## Mus musculus Igkv1-122 (Immunoglobulin kappa chain variable 1-122)

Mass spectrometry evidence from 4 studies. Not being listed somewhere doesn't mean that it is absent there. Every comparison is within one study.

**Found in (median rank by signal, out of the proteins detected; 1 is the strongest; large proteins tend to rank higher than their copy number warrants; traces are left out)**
- splenic red pulp macrophages: no. 620 of 6400 (1 study)
- peritoneal macrophages: no. 1100 of 6800 (1 study)
- CD8+ T cells: no. 5300 of 7700 (1 study)

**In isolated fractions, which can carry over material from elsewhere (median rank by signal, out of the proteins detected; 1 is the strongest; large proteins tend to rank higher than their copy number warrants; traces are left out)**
- blood serum, chylomicrons: no. 25 of 320 (1 study)
- blood serum, VLDL: no. 60 of 960 (1 study)
- blood serum, HDL: no. 140 of 610 (1 study)

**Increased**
- 12 days after Trypanosoma brucei brucei infection vs before infection, in control Black mice — blood plasma of C57BL/6 (Black) mice — 2.6x (n=3)
- 12 days after Trypanosoma brucei brucei infection vs before infection, in haptoglobin-knockout mice — blood plasma of haptoglobin-knockout mice — 6.1x (n=3)